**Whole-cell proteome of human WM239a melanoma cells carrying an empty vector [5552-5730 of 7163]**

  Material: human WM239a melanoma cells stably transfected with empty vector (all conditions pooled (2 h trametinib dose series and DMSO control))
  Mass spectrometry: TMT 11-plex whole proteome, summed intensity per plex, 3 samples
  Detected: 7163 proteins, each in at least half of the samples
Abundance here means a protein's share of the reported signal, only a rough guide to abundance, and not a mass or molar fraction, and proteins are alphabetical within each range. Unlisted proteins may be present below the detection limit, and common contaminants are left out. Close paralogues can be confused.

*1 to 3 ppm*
  ACTR5
  ADAMTS1
  ALKBH1
  ALKBH2
  ALKBH4
  AMMECR1L
  AMZ2
  ANKZF1
  ARHGAP23
  ARID2
  ASXL2
  B4GALT7
  BAG1
  BAP1
  BAZ2B
  BCL7B
  BCR
  BDH1
  BLOC1S2
  BMP2K
  BNC2
  BNIP2
  BOD1
  BORCS6
  BORCS7
  C9orf40
  CBX6
  CCDC138
  CCDC167
  CCDC91
  CCNL1
  CDK2AP1/CDK2AP2
  CEBPZOS
  CEP20
  CFAP36
  CGN
  CHURC1
  CIZ1
  CLCN5
  CLK3
  CLN8
  CMTM7
  CNNM3
  COMMD2
  COMP
  COQ3
  CRTC1
  CRY1
  CYP7B1
  DCAKD
  DENND10/DENND10P1
  DENND6A
  DGAT1
  DHX34
  DIP2C
  DLC1
  DNTTIP1
  DSN1
  EFR3A
  ELP5
  EPHB4
  EYA3
  FAM168A
  FAM3A
  FARP2
  FBXL17
  FCHSD1
  FKBPL
  FPGT
  GAN
  GDE1
  GDPD1
  GLCE
  GNPTG
  GORASP1
  GPCPD1
  GSKIP
  HSCB
  IFNGR1
  IFRD1
  IGFBP7
  LIMK1
  MAD2L1BP
  MAGEA3
  MAN2A2
  MCEE
  MCOLN3
  MCRS1
  MDP1
  MED25
  MELK
  MEN1
  MIF4GD
  MINDY1
  MINDY3
  MMADHC
  MPC2
  MRGBP
  MRPL55
  NAA38
  NCBP2AS2
  NEMP1
  NFIB
  NFRKB
  NGLY1
  NSMCE1
  OFD1
  PCIF1
  PDCL
  PDZD11
  PDZRN3
  PEX1
  PHACTR4
  PHOX2B
  PIGU
  PKNOX2
  PLEKHA1
  PLEKHA3
  PLPP2
  POGK
  POMGNT1
  PSRC1
  PTS
  RAP2C
  RAPGEF4
  RASSF3
  REEP3
  RHBDD2
  RILPL1
  RIN3
  RPP40
  RREB1
  RRN3/RRN3P2
  SAMD4B
  SBF2
  SCAP
  SCD5
  SETDB1
  SGPP1
  SLC25A25
  SLC37A4
  SLC39A11
  SLC39A3
  SLC6A6
  SLC7A6OS
  SMG5
  SMIM13
  SNIP1
  SPATS2
  SPDL1
  SSH2
  ST3GAL6
  STK25
  STX16
  TAF6L
  TANGO6
  TBP/TBPL2
  TCAF2
  TECPR1
  TGS1
  TIMM10B
  TMEM11
  TMEM128
  TMEM259
  TOP3A
  TRIM16
  TXNDC15
  TYW1/TYW1B
  UCKL1
  UXS1
  VPS72
  ZBTB10
  ZCCHC4
  ZCCHC9
  ZDHHC17
  ZHX2
  ZNF609
  ZNF706
  ZSWIM8